# Metabolites identified in pooled tissues of the tree Ormosia hosiei

Ormosia hosiei is a tree in the legume family (Fabaceae) native to China. Several of its tissues were profiled by liquid chromatography with tandem mass spectrometry, and the fragment spectra from all of them were pooled into one reference library. Compounds were named by matching those spectra to libraries, so the list shows what could be identified with confidence rather than a full inventory of the plant's metabolites.

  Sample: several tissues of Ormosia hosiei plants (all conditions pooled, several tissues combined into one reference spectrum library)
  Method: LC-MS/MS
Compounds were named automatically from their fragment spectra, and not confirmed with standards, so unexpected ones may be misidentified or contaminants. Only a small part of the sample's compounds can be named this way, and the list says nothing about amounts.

  4-Oxododecanedioic acid
  5'-Methylthioadenosine
  8-Prenylluteone
  Arginine
  Caffeoylputrescine
  Choline
  Feruloylputrescine
  Histidine
  Isoscoparin
  Loliolide
  N-Acetylphenylalanine
  Neobavaisoflavone
  Nicotinamide riboside
  Orientanol E
  Osajin
  Pantothenic acid
  Phenylacetylaspartic acid
  Phosphocholine
  Pinocembrin
  Piscidic acid
  Proline
  Pyridoxine
  Riboflavin
  Secoisolariciresinol
  Sinapic acid
  Syringaldehyde
  Tryptophan
  Vicenin 2

Several prenylated isoflavones, including neobavaisoflavone, osajin, 8-prenylluteone and orientanol E, match the isoflavonoid chemistry typical of legumes. Hydroxycinnamic acid amides of putrescine (caffeoyl- and feruloylputrescine) and the C-glycosyl flavones vicenin-2 and isoscoparin are also present. Each name rests on a library match from a single run, so individual identifications should be treated as tentative.